# Small molecules identified in cider made from Ribston Pippin apples (Malus domestica)

Ribston Pippin is a traditional English apple variety. Cider made from it was extracted with methanol and analysed by C18 UHPLC with tandem mass spectrometry in positive mode. Samples taken over the course of fermentation are combined. Compounds were identified by matching their fragmentation spectra to reference libraries, so only a limited set of molecules is named.

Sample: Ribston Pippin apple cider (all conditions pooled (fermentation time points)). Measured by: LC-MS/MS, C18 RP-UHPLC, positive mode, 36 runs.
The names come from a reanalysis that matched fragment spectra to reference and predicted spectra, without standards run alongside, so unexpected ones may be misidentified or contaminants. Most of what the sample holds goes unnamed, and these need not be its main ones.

{"compound": "Phenylalanine", "runs_seen_in": "24/36"}
{"compound": "Tetrahydroharman-3-carboxylic acid", "runs_seen_in": "19/36"}
{"compound": "Tryptophan", "runs_seen_in": "17/36"}
{"compound": "Kynurenic acid", "runs_seen_in": "11/36"}
{"compound": "Pyridoxine", "runs_seen_in": "6/36"}
{"compound": "Pantothenic acid", "runs_seen_in": "5/36"}
{"compound": "Xanthurenic acid", "runs_seen_in": "5/36"}
{"compound": "Tyrosine", "runs_seen_in": "3/36"}
{"compound": "Riboflavin", "runs_seen_in": "2/36"}

Several tryptophan products appear together: kynurenic acid and xanthurenic acid from the kynurenine pathway, and tetrahydroharman-3-carboxylic acid, a beta-carboline-type compound common in fermented and processed foods. The B vitamins pyridoxine, pantothenic acid and riboflavin are also matched.